## Uncharacterized protein (TCDM_01579) in Trypanosoma cruzi

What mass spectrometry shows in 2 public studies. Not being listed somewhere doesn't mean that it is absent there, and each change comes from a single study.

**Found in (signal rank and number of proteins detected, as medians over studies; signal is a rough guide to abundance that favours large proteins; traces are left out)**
cultured cells (Trypanosoma cruzi with Rattus norvegicus)  no. 1600 of 3100 (1 study)
cultured cells  no. 2000 of 3400 (2 studies, 1800 to 2100)

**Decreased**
Trypanosoma cruzi Sylvio X10 metacyclic trypomastigotes purified from culture vs Trypanosoma cruzi Sylvio X10 epimastigotes from axenic culture | metacyclic trypomastigotes vs epimastigotes | 2.8-fold (n=4)
Trypanosoma cruzi Sylvio X10 cell culture-derived trypomastigotes from infected H9-C2 cardiomyocyte cultures vs Trypanosoma cruzi Sylvio X10 epimastigotes from axenic culture | cell-derived trypomastigotes vs epimastigotes | 2-fold (n=4)